Rattus norvegicus Podxl – Podocalyxin

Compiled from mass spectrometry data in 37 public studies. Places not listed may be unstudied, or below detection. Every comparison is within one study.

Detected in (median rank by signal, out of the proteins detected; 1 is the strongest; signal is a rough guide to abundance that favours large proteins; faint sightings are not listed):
  glomerulus  no. 110 of 6200 (1 study)
  kidney tubules  no. 730 of 5900 (1 study)
  urine  no. 420 of 1900 (1 study)
  kidney  no. 680 of 4000 (6 studies, 390 to 1900)
  heart primordium  no. 1200 of 7200 (1 study)
  left ventricle  no. 1100 of 5400 (1 study)
  right ventricle  no. 1100 of 5300 (1 study)
  blood  no. 540 of 1400 (1 study)
  primitive heart tube  no. 1400 of 7100 (1 study)
  lung  no. 1300 of 5100 (3 studies, 280 to 2200)
  right atrium  no. 1500 of 5700 (1 study)
  left atrium  no. 1500 of 5600 (1 study)
  heart  no. 1600 of 4100 (10 studies, middle half 1000 to 2000)
  spleen  no. 1300 of 2600 (1 study)
  heart ventricle  no. 1200 of 2100 (1 study)
  heart left ventricle  no. 1700 of 3400 (3 studies, 1400 to 1700)
  brain  no. 2500 of 5500 (2 studies, 1800 to 3200)
  atrial cardiomyocytes  no. 2300 of 4400 (1 study)
  submandibular gland  no. 2400 of 4700 (1 study)
  frontal cortex  no. 3100 of 6700 (1 study)
  neurointermediate lobe of pituitary  no. 3300 of 7400 (2 studies, 3200 to 3300)
  nucleus accumbens  no. 3200 of 5900 (2 studies, 2900 to 3400)
  cardiomyocytes  no. 2600 of 4000 (1 study)
  hippocampus  no. 4000 of 8500 (2 studies, 3900 to 4000)
  spinal cord  no. 2900 of 4600 (2 studies, 2100 to 3800)
  R28 cells  no. 2800 of 4200 (1 study)
  liver  no. 3200 of 4800 (2 studies, 1700 to 4600)

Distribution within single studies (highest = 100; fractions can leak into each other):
  lung 100, kidney 55, heart 36, skeletal muscle 14, down to brain 7
  lung 100, kidney 65, skeletal muscle 11
  microvascular fragment spheroids 100, angiotumoroids 13

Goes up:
  angiotumoroid (tumor cells plus microvascular fragments) vs tumor cell spheroid [angiotumoroids of primary rat breast tumor cells co-cultured with adipose-derived microvascular fragments in low-attachment culture vs spheroids of primary rat breast tumor cells grown in low-attachment culture]: quantified only in Angiotumoroid (n=4)

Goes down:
  angiotumoroid (tumor cells plus microvascular fragments) vs microvascular fragment spheroid [angiotumoroids of primary rat breast tumor cells co-cultured with adipose-derived microvascular fragments in low-attachment culture vs spheroids of rat adipose-derived microvascular fragments grown in low-attachment culture]: 7.7-fold (n=4)

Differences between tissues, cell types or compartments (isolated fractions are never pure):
  kidney vs liver [Rattus norvegicus]: quantified only in kidney (n=3)
  tubules vs glomeruli, after ex vivo perifusion [Rattus norvegicus]: 6.4-fold lower (n=3)
  left atrium vs left ventricle [heart tissue of rats]: 1.7-fold lower (n=3)
  right atrium vs right ventricle [heart tissue of rats]: 1.7-fold lower (n=3)
  skeletal muscle vs heart [Rattus norvegicus]: 2.2-fold lower (n=8, technical repeats)
  leg muscle vs kidney [Rattus norvegicus]: 5.2-fold lower (n=4)
  testis vs kidney [Rattus norvegicus]: quantified only in kidney (n=4)